## Potassium voltage-gated channel subfamily B member 1 (Kcnb1) in Rattus norvegicus [P15387]

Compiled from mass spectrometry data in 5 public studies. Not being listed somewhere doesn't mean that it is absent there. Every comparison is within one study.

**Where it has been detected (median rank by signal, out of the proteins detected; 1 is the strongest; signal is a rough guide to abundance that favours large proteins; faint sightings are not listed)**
- frontal cortex [rank 3200 of 5800 (2 studies, 3100 to 3300)]
- medial prefrontal cortex [rank 2900 of 4500 (1 study)]
- hippocampus [rank 4000 of 8500 (2 studies, 3700 to 4300)]